PLEKHH3 (Pleckstrin homology domain-containing family H member 3), Homo sapiens

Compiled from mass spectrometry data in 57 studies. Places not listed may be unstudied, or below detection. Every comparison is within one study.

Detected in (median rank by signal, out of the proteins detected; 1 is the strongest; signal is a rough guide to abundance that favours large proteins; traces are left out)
• pancreatic cancer cells [no. 2000 of 4000 (1 study)]
• SK-N-BE(2) cells [no. 2900 of 7600 (1 study)]
• D283 Med cells [no. 3400 of 9600 (1 study)]
• iPSC-derived dopaminergic neurons [no. 3400 of 8800 (1 study)]
• NCI-H929 cells [no. 3400 of 8500 (1 study)]
• JJN-3 cells [no. 3800 of 8400 (1 study)]
• A549 cells (Homo sapiens with Influenza A virus) [no. 4200 of 8600 (1 study)]
• NB1 cells [no. 3800 of 6700 (1 study)]
• Huh7 cells [no. 4500 of 9000 (2 studies, 2700 to 6400)]
• prostate cancer cells [no. 5000 of 9600 (1 study)]
• HCT116 cells [no. 4900 of 8700 (3 studies, 4000 to 5400)]
• LNCaP cells [no. 5000 of 8800 (1 study)]
• OV231 cells [no. 4600 of 7200 (1 study)]
• COR-L24 cells [no. 5000 of 8500 (1 study)]
• HEK293 cells [no. 5500 of 9900 (2 studies, 4000 to 6900)]
• induced neurons [no. 4900 of 7600 (1 study)]
• cultured cancer cells [no. 5200 of 8300 (1 study)]
• 22Rv1 cells [no. 4900 of 7300 (1 study)]
• OPM-2 cells [no. 5300 of 8100 (1 study)]
• HT-29 cells [no. 5100 of 7500 (1 study)]
• MCF7 cells [no. 5500 of 8600 (3 studies, 4800 to 6000)]
• KCNR cells [no. 5800 of 8700 (1 study)]
• T-REx-293 cells [no. 6000 of 8900 (1 study)]
• SH-SY5Y cells [no. 6200 of 9400 (3 studies, 5900 to 6500)]
• MDA-MB-231 cells [no. 6200 of 9400 (1 study)]
• MAST109 cells [no. 6100 of 8700 (1 study)]
• NCI-H660 cells [no. 6600 of 9500 (1 study)]
• 1321N1 cells [no. 7200 of 11000 (1 study)]
• LS180 cells [no. 7400 of 11000 (1 study)]

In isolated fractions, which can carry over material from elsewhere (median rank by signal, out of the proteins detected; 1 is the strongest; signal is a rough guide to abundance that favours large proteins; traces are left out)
• HEK293T cells, lysosomes [no. 520 of 2600 (1 study)]
• A549 cells, early endosomes (Homo sapiens with Influenza A virus) [no. 1400 of 7400 (1 study)]
• A549 cells, late endosomes (Homo sapiens with Influenza A virus) [no. 1800 of 7200 (1 study)]

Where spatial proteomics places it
• cytosol [SGBS preadipocytes]

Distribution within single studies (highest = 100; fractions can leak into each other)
• T47D cells 100, MCF7 cells 69, MDA-MB-157 cells 69, HCC1419 cells 65, down to HCC1143 cells 44
• HCC1599 cells 100, SUM185PE cells 81, HCC1937 cells 80, MDA-MB-453 cells 79, down to MDA-MB-231 cells 39
• CCRF-SB cells 100, COG-LL-356h cells 73, 697 cells 51, CCRF-HSB-2 cells 41, down to COG-LL-332h cells 13

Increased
• human 22Rv1 prostate cancer cells vs human RWPE-1 benign prostate epithelial cells | 22Rv1 prostate cancer cells vs benign RWPE-1 cells, both in MEM | 2-fold (n=3)
• human HEK293T cells | HBO1 overexpression vs empty vector | quantified only in HBO1 overexpression (n=3)
• lysosomes purified from human HEK293T cells | LYSET knockout vs wild type | 9.8-fold (n=3)
• human IMR90 lung fibroblasts | 8 uM Bortezomib (4 h) vs untreated, senescent cells | 1.6-fold (n=4)
• H9 human embryonic stem cells differentiating into induced neurons by NGN2 induction | day 12 vs day 0 of neuronal differentiation | 1.3-fold (n=2)
• human iPSC-derived cells carrying doxycycline-inducible NGN2, cultured feeder-free | day 7 of neuronal induction vs undifferentiated iPSCs | 4.6-fold (n=3)
• human iPSC-derived cells carrying doxycycline-inducible NGN2, cultured feeder-free | day 14 of neuronal induction vs undifferentiated iPSCs | 5.2-fold (n=3)
• human iPSC-derived cardiomyocytes | day 60 vs day 5 of maturation, wild type | 700-fold (n=3)
• human iPSC-derived cardiomyocytes | day 60 vs day 5 of maturation, cTnC D65A mutant | 90-fold (n=3)
• human KOLF2.1J iPSCs differentiated into neurons in culture | day 3 of neuronal differentiation vs undifferentiated iPSCs | 64-fold (n=5)
• human KOLF2.1J iPSCs differentiated into neurons in culture | day 7 of neuronal differentiation vs undifferentiated iPSCs | 340-fold (n=5)
• human KOLF2.1J iPSCs differentiated into neurons in culture | day 10 of neuronal differentiation vs undifferentiated iPSCs | 550-fold (n=5)
• human KOLF2.1J iPSCs differentiated into neurons in culture | day 14 of neuronal differentiation vs undifferentiated iPSCs | 640-fold (n=5); this study has 2 more such comparisons
• human Ff-I01 iPSCs differentiated into hepatocyte-like cells in 2D culture | day 7 of differentiation vs day 0 iPSCs | 2.9-fold (n=3)
• human Ff-I01 iPSCs differentiated into hepatocyte-like cells in 2D culture | day 9 of differentiation vs day 0 iPSCs | 2.5-fold (n=3)
• human LUHMES cells differentiated towards neurons in culture | day 15 of differentiation vs day 0, wild type | quantified only in WT day 15 (n=3)
• human ReNcell neural stem cells differentiated into neurons | day 18 vs day 0 of neuronal induction, 3D culture | 1.5-fold (n=2)
• human SW1222 colorectal cancer cells | hypoxia vs normoxia, both at pH 6.4 | 1.8-fold (n=3)
• human SW1222 colorectal cancer cells | acidic pH 6.4 vs pH 7.4, both in hypoxia | 1.7-fold (n=3)

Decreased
• human A375 melanoma cells | riboflavin-deficient vs 1 µM riboflavin medium, 144 h | 1.5-fold (n=5)
• H9 human embryonic stem cells differentiating into induced neurons by NGN2 induction | day 1 vs day 0 of neuronal differentiation | 2-fold (n=2)
• H9 human embryonic stem cells differentiating into induced neurons by NGN2 induction | day 2 vs day 0 of neuronal differentiation | 1.7-fold (n=2)
• H9 human embryonic stem cells differentiating into induced neurons by NGN2 induction | day 4 vs day 0 of neuronal differentiation | 1.8-fold (n=2)
• human iPSC-derived (KOLF2.1J) neurons differentiated for 21 days | HSV-1 (MOI 1, 5 days) vs mock infection | 1.6-fold (n=3)
• human LNCaP cells | compound T (48 h) vs DMSO | 3.1-fold (n=3)
• human MCF10A cells | TGF-β1 (10 days) vs untreated | 1.7-fold (n=2)
• human OV231 ovarian cancer cells | wheldone (1 µM, 24 h) vs DMSO | 1.5-fold (n=3)
• human PC3 cells | compound T (48 h) vs DMSO | quantified only in PC3 DMSO (n=3)
• in vitro differentiated human SGBS adipocytes | 10 µM TBBPA vs DMSO (8 days) | 3.1-fold (n=4)
• in vitro differentiated human SGBS adipocytes | 10 µM TCBPA vs DMSO (8 days) | 2.2-fold (n=4)

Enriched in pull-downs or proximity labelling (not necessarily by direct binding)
• anti-HA pull-downs from human A375 melanoma cells | HA-EDEM2 pull-down vs empty vector pull-down | 5.1-fold (n=3)
• PhastID proximity-labeling streptavidin pull-downs from human A549 cells | wild-type KRAS PhastID pull-down vs no-bait control | quantified only in KRAS WT bait (n=3)
• PhastID proximity-labeling streptavidin pull-downs from human A549 cells | KRAS G12C PhastID pull-down vs no-bait control | quantified only in KRAS G12C bait (n=3)
• anti-FLAG pull-downs from human HEK293 cells | FLAG-ACAD11 pull-down vs empty vector control pull-down | 2-fold (n=5)
• GFP-Trap pull-downs from human HEK293 cells overexpressing EGFP-tagged constructs | EGFP-MAST1 truncation mast27 pull-down vs EGFP alone | quantified only in MAST1 trunc 27 (n=3)
• GFP-Trap pull-downs from human HEK293 cells overexpressing EGFP-tagged constructs | EGFP-MAST1 truncation mast116 pull-down vs EGFP alone | quantified only in MAST1 trunc 116 (n=3)
• GFP-Trap pull-downs from human HEK293 cells overexpressing EGFP-tagged constructs | EGFP-MAST1 truncation mast168 pull-down vs EGFP alone | quantified only in MAST1 trunc 168 (n=3)
• anti-FLAG/STREP affinity purifications from human HEK293T cells | FLAG-STREP-Elongin-C/MYC-Elongin-B pull-down vs FLAG-STREP empty vector pull-down | quantified only in Elongin-C bait (n=3)

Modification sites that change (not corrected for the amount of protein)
• S506 phosphorylation (Q7Z736): human MCF7 breast cancer cells | EGF 5 nM (10 min) vs unstimulated in TAMR cells | 17-fold higher (n=3)
• S593 phosphorylation (Q7Z736): human cardiac myocytes (HCM) in culture | 10% serum (10 min) vs untreated | 17-fold lower (n=4)
• S76 phosphorylation (Q7Z736): human cardiac myocytes (HCM) in culture | 10% serum (10 min) vs untreated | 11-fold higher (n=4)
• S76 phosphorylation (Q7Z736): human DLD-1 cells | 10% serum (10 min) vs untreated | 71-fold higher (n=4)
• S76 phosphorylation (Q7Z736): human HaCaT cells | 10% serum (10 min) vs untreated | 21-fold higher (n=4)
• S76 phosphorylation (Q7Z736): human ML-1 cells | 10% serum (10 min) vs untreated | 12-fold higher (n=4)
• S76 phosphorylation (Q7Z736): human OVCAR-8 ovarian cancer cells | brigatinib (2.5 µM, 1 h) vs untreated | 2.6-fold lower (n=3)
• S76 phosphorylation (Q7Z736): human OVCAR-8 ovarian cancer cells | brigatinib (2.5 µM, 24 h) vs untreated | 2.8-fold lower (n=3)
• S76 phosphorylation (Q7Z736): human PANC-1 pancreatic carcinoma cells | vvDD-IL2 vaccinia virus infection vs mock | 4.2-fold higher (n=4)